# Mesothelin (MSLN) in Homo sapiens

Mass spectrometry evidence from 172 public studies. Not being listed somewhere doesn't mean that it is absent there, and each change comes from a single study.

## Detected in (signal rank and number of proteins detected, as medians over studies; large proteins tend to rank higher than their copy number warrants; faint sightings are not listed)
tear fluid and conjunctival cells: #31 of 1100 (1 study)
amnion: #49 of 2100 (1 study)
tear fluid: #56 of 1800 (8 studies, middle half 48 to 74)
ocular surface: #73 of 1600 (1 study)
endometrium: #220 of 4000 (1 study)
KURAMOCHI cells: #430 of 5100 (1 study)
bronchoalveolar lavage fluid: #280 of 1800 (5 studies, 78 to 640)
sputum: #260 of 1400 (4 studies, 160 to 300)
amniotic fluid cells: #310 of 1800 (3 studies, 130 to 1500)
bronchoalveolar lavage fluid (Homo sapiens with Severe acute respiratory syndrome coronavirus 2): #210 of 720 (1 study)
nasal secretions: #320 of 1400 (1 study)
aqueous humor: #360 of 1500 (2 studies, 270 to 440)
PEO1 cells: #780 of 6300 (1 study)
ovarian tumor: #900 of 8100 (2 studies, 720 to 1100)
nasal epithelium ALI culture: #710 of 4300 (1 study)
urine: #470 of 1700 (6 studies, 330 to 1100)
semen: #400 of 1300 (2 studies, 120 to 680)
seminal vesicle: #520 of 1800 (1 study)
saliva: #350 of 820 (5 studies, 260 to 420)
N/TERT-1 keratinocytes: #1100 of 6900 (1 study)
seminal plasma: #380 of 780 (1 study)
NCI-H292 cells: #710 of 2000 (1 study)
uterine fluid: #820 of 2400 (1 study)
nasal epithelium ALI culture (Homo sapiens with Severe acute respiratory syndrome coronavirus 2): #1100 of 4300 (1 study)
ovarian carcinoma: #1100 of 4400 (1 study)
Capan-2 cells: #1100 of 3600 (2 studies, 780 to 1400)
cerebrospinal fluid: #620 of 1100 (8 studies, middle half 530 to 770)
sperm: #1300 of 4500 (4 studies, 600 to 2900)
visceral adipose tissue: #790 of 1600 (1 study)
SW1990 cells: #1700 of 7000 (1 study)
AsPC-1 cells: #1400 of 4600 (2 studies, 1300 to 1500)
OVSAHO cells: #1500 of 5000 (1 study)
HPAC cells: #1700 of 6100 (1 study)
OVCAR-8 cells: #1700 of 6000 (3 studies, 1400 to 3000)
pelvis: #1800 of 5400 (1 study)
colon organoids: #2200 of 7400 (1 study)
pelvis bone marrow: #1900 of 5500 (1 study)
pancreatic stroma: #1200 of 2000 (1 study)
air-liquid interface bronchial epithelial cultures (Homo sapiens with Rhinovirus C): #1200 of 1900 (1 study)
bile duct: #1800 of 4600 (1 study)
HGEK-16 gingival keratinocytes (Homo sapiens with Aggregatibacter actinomycetemcomitans): #1600 of 3300 (1 study)
honeycomb cyst airway: #1700 of 3500 (1 study)
MCF10A cells: #2400 of 6800 (4 studies, 730 to 4000)
HGEK-16 gingival keratinocytes (Homo sapiens with Aggregatibacter aphrophilus with Aggregatibacter actinomycetemcomitans): #1700 of 3300 (1 study)
HGEK-16 gingival keratinocytes (Homo sapiens with Aggregatibacter aphrophilus): #1700 of 3300 (1 study)
epidermis: #1300 of 1900 (1 study)
A1847 cells: #2000 of 4400 (1 study)
pancreatic ductal adenocarcinoma xenograft (Homo sapiens with Mus musculus): #1600 of 2800 (1 study)
H226 cells: #1800 of 3100 (1 study)
HGEK-16 gingival keratinocytes: #1800 of 3100 (1 study)
OVCAR-3 cells: #3000 of 8700 (2 studies, 1300 to 4600)
skull bone marrow: #2200 of 4300 (1 study)
RERF-LC-KJ cells: #1900 of 3300 (1 study)
CaOV3 cells: #2400 of 5000 (1 study)
NIH:OVCAR-3 cells: #2400 of 4900 (1 study)
pancreatic tumor epithelium: #2000 of 3200 (1 study)
HPAF-II cells: #1900 of 2700 (3 studies, 1200 to 3400)
intestinal epithelial cell monolayers: #2700 of 5500 (1 study)
LM3 cells: #2700 of 5300 (1 study)
OE19 cells: #2200 of 3200 (1 study)
lung: #3500 of 8800 (3 studies, 1400 to 4300)
HMC3 cells: #3500 of 8200 (1 study)
stem cell-derived cardiomyocyte aggregates: #2400 of 4000 (1 study)
NCI-H1568 cells: #3300 of 7200 (1 study)
ABC-1 cells: #2300 of 3300 (1 study)
nasal mucosa: #2500 of 4000 (1 study)
exocrine pancreas parenchyma: #3100 of 5900 (1 study)
MDA-MB-231 cells: #3900 of 9400 (1 study)
transplanted colon organoids: #3400 of 6700 (1 study)
LS180 cells: #4300 of 11000 (1 study)
pancreatic tumor: #4000 of 8200 (2 studies, 3300 to 4700)
anterior lens capsule: #3200 of 5500 (1 study)
HCT116 cells: #3700 of 7200 (5 studies, 2500 to 5400)
gastric cancer cell lines: #3900 of 7500 (1 study)
glioblastoma cells: #3700 of 6800 (2 studies, 3200 to 4200)
cultured breast cell line: #3800 of 6900 (1 study)
low-grade serous ovarian carcinoma cell lines: #3300 of 5500 (1 study)
cervical squamous cell carcinoma cells: #3800 of 6300 (1 study)
vertebra: #3700 of 5700 (1 study)
lung tumor: #3600 of 5300 (2 studies, 2300 to 4900)
pericytes: #4100 of 6500 (1 study)
jejunal enteroids: #4100 of 6700 (1 study)
GP2d cells: #4200 of 6700 (1 study)
pericytes (Homo sapiens with Severe acute respiratory syndrome coronavirus 2): #4100 of 6500 (1 study)
pericytes (Homo sapiens with Human immunodeficiency virus 1 with Severe acute respiratory syndrome coronavirus 2): #4100 of 6500 (1 study)
pancreas: #4200 of 6200 (1 study)
U2OS cells: #4900 of 8300 (2 studies, 4700 to 5000)
LS1034 cells: #4700 of 7900 (1 study)
MDA-MB-468 cells: #7200 of 11000 (1 study)

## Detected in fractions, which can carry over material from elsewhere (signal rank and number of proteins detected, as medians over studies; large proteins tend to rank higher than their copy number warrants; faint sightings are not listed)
Capan-2 cells, culture medium: #22 of 560 (1 study)
AsPC-1 cells, culture medium: #45 of 1300 (1 study)
BxPC-3 cells, culture medium: #110 of 2600 (1 study)
MCF10A cells, extracellular vesicles: #85 of 1300 (2 studies, 73 to 97)
bronchial epithelial cells, apical secretome: #66 of 500 (1 study)
N/TERT keratinocytes, culture medium: #87 of 740 (1 study)
LS1034 cells, culture medium: #250 of 5700 (1 study)
amniotic fluid, extracellular vesicles: #190 of 3400 (3 studies, 160 to 310)
amniotic fluid, depleted of abundant proteins (Homo sapiens with Human cytomegalovirus): #100 of 960 (1 study)
salivary pellicle, pellicle: #70 of 430 (1 study)
colorectal cancer cell lines, culture medium: #220 of 4100 (1 study)
N/TERT keratinocytes, cell surface: #200 of 2800 (1 study)
OVCAR-8 cells, cell surface: #140 of 1300 (1 study)
colorectal cancer organoids, culture medium: #260 of 3700 (1 study)
nasal epithelial cells, mucus: #310 of 4000 (1 study)
pericardial fluid, depleted of abundant proteins: #100 of 380 (1 study)
bronchoalveolar lavage fluid, depleted of abundant proteins: #230 of 1700 (1 study)
salivary pellicle, 3-min pellicle: #140 of 470 (1 study)
H2228 cells, culture medium: #240 of 1300 (1 study)
HCT116 cells, culture medium: #360 of 2400 (2 studies, 160 to 550)
16HBE14o- cells, extracellular vesicles: #260 of 1200 (1 study)
pancreatic ductal adenocarcinoma cells, secretome: #440 of 3100 (1 study)
ascites, extracellular vesicles: #320 of 1600 (2 studies, 310 to 330)
SW1573 cells, culture medium: #250 of 970 (1 study)
SW480 cells, culture medium: #500 of 3700 (2 studies, 460 to 540)
amniotic epithelial cells, culture medium: #250 of 890 (1 study)
SUIT-2 cells, culture medium: #370 of 1900 (1 study)
MDA-MB-231 cells, culture medium: #420 of 2300 (4 studies, 210 to 650)
bronchial epithelial cells, mucus: #550 of 4000 (1 study)
blood plasma, depleted of abundant proteins: #530 of 2000 (2 studies, 200 to 860)
pancreatic cancer cell lines, culture medium: #520 of 1800 (1 study)
cancer-associated fibroblasts, culture medium: #1100 of 4100 (1 study)

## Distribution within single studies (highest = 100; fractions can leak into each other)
ovary cancer cell lines 100, stomach cancer cell lines 78, pleura cancer cell lines 72, pancreas cancer cell lines 59, down to soft tissue cancer cell lines 10
HCC70 cells 100, HCC1937 cells 37, BT-549 cells 26, HCC1569 cells 25, down to LCC2 cells 8
SUM149PT cells 100, HCC1143 cells 37, BT-20 cells 33, CAL-51 cells 33, down to HCC1419 cells 13
HCC1937 cells 100, MDA-MB-231 cells 30, BT-549 cells 26, MDA-MB-468 cells 19, down to MDA-MB-453 cells 17
pelvis 100, vertebra 35, skull 35
colorectal cancer cell lines culture medium 100, cancer-associated fibroblasts culture medium 25, lung cancer cell lines culture medium 19, pancreatic cancer cell lines culture medium 16
AsPC-1 cells 100, SW1990 cells 80, HPAC cells 78, Panc 10.05 cells 16
NCI-H1437 cells culture medium 100, NCI-H1975 cells culture medium 6
KURAMOCHI cells 100, OVSAHO cells 25, CaOV3 cells 13, NIH:OVCAR-3 cells 13

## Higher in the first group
albumin-depleted amniotic fluid from pregnant women | about 26 weeks vs about 20 weeks of gestation | 2.1-fold (n=7)
albumin-depleted amniotic fluid from pregnant women | about 31-33 weeks vs about 20 weeks of gestation | 2-fold (n=7)
extracellular vesicles isolated from human amniotic fluid | term vs second trimester gestation | 3-fold (n=6)
fresh-frozen tumour tissue from patients with liver or bile duct cancers | perihilar cholangiocarcinoma vs intrahepatic cholangiocarcinoma on normal liver | 8.9-fold (n=5)
human HMC3 microglia cells | PLD3 knockout vs wild type | 1.9-fold (n=3)
human HT29 colorectal cancer cells | PHD2 and GSTP1 double knockout vs control | 2.7-fold (n=3)
human MDA-MB-231 breast cancer cells | palbociclib (7 days) vs DMSO, in serum-containing medium | 3.4-fold (n=2)
human MDA-MB-231 breast cancer cells | palbociclib (7 days) vs DMSO, serum-free medium for the last 24 h | 3-fold (n=3)
serum-free culture medium of human MDA-MB-231 breast cancer cells | palbociclib (7 days) vs DMSO | 2-fold (n=3)
culture supernatant of human N/TERT keratinocytes grown on fibronectin | HPV8-E7 wild type vs empty vector | 1.6-fold (n=6)
human OE33 oesophageal adenocarcinoma cells | radioresistant OE33R vs parental radiosensitive OE33P | 1.9-fold (n=4)
formalin-fixed paraffin-embedded pancreas tissue from people | pancreatic ductal adenocarcinoma vs normal | quantified only in ductal adenocarcinoma (n=9)
human PaTu-8902 pancreatic cancer cells | 5 uM brequinar (24 h) vs DMSO | 1.4-fold (n=3)
human SW1222 colorectal cancer cells | hypoxia vs normoxia, both at pH 7.4 | 1.8-fold (n=3)
human SW1222 colorectal cancer cells | acidic pH 6.4 vs pH 7.4, both in hypoxia | 2.2-fold (n=3)

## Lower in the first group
human 22Rv1 prostate cancer cells vs human RWPE-1 benign prostate epithelial cells | 22Rv1 prostate cancer cells vs benign RWPE-1 cells, both in MEM | quantified only in RWPE-1 MEM (n=3)
human A1847 ovarian cancer cells | dBET6-resistant vs parental | 1.7-fold (n=4)
cerebrospinal fluid from human patients | subarachnoid hemorrhage vs control | 1.5-fold (n=4)
cultured human cells | covalent PIN1 inhibitor CL41 vs DMSO | 1.3-fold (n=2)
cultured human cells (FamC set) | Torin plus ATR inhibitor vs Torin alone | 1.5-fold (n=4)
cultured human cells | FBL knockdown vs scrambled control, 96 h | 1.7-fold (n=3)
human HCT116 colorectal cancer cells | BRG1 knockout after 8 months vs early time point | 1.8-fold (n=2)
human Huh7 cells | 10 µM DUBTAC A1 (48 h) vs DMSO | 1.8-fold (n=3)
human JMSU1 bladder cancer cells | erdafitinib-resistant vs parental | 1.7-fold (n=3)
culture medium of human kidney PDGFRβ+ mesenchymal cells | TGF-β1 (72 h) vs untreated | 1.4-fold (n=3)
human LNCaP prostate cancer cells vs human RWPE-1 benign prostate epithelial cells | LNCaP prostate cancer cells vs benign RWPE-1 cells, both in MEM | quantified only in RWPE-1 MEM (n=3)
early-stage non-small cell lung cancer tumours | squamous cell carcinoma vs adenocarcinoma | 1.8-fold (n=32)
early-stage non-small cell lung cancer tumours | large cell neuroendocrine carcinoma vs adenocarcinoma | 2.2-fold (n=10)
primary human nasal epithelial cells differentiated at air-liquid interface | SARS-CoV-2 infection (72 h) vs mock infection | 1.8-fold (n=6)
human PaTu-8902 pancreatic cancer cells | 5 uM brequinar (7 days) vs DMSO | 2.1-fold (n=3)
human PC3 prostate cancer cells vs human RWPE-1 benign prostate epithelial cells | PC3 prostate cancer cells vs benign RWPE-1 cells, both in MEM | quantified only in RWPE-1 MEM (n=3)
tear fluid collected on Schirmer strips from human adults | Sjögren's syndrome dry eye vs healthy subjects | 5.6-fold (n=6)

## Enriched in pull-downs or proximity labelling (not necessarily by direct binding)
anti-mesothelin immunoprecipitates from human NOMO-1 acute myeloid leukemia cells | MSLN immunoprecipitation in wild-type vs MSLN knockout cells | 88-fold (n=5)

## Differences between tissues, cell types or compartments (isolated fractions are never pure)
Homo sapiens culture medium | amniotic mesenchymal stem cell medium vs amniotic epithelial cell medium | quantified only in hAEC medium (n=3)
Homo sapiens ascites | EV-rich SEC fraction vs bulk protein SEC fraction | 6-fold higher (n=12)
Homo sapiens culture medium | CAF secretome vs colorectal cancer cell secretome | 3.9-fold lower (n=9)
Homo sapiens cerebrospinal fluid | extracellular vesicles vs input CSF | 4.1-fold lower (n=2, technical repeats)
laser-microdissected epithelial cells from human fallopian tube lesions and high-grade serous carcinoma | FOXJ1-positive vs FOXJ1-negative epithelium | 2.4-fold lower (n=25)
Homo sapiens | KURAMOCHI vs OVSAHO cells | 4-fold higher (n=6)
Homo sapiens | KURAMOCHI vs NIHOVCAR3 cells | 7.9-fold higher (n=6)
Homo sapiens | KURAMOCHI vs CAOV3 cells | 7.5-fold higher (n=6)
Homo sapiens | skull vs pelvis | 2.9-fold lower (n=15)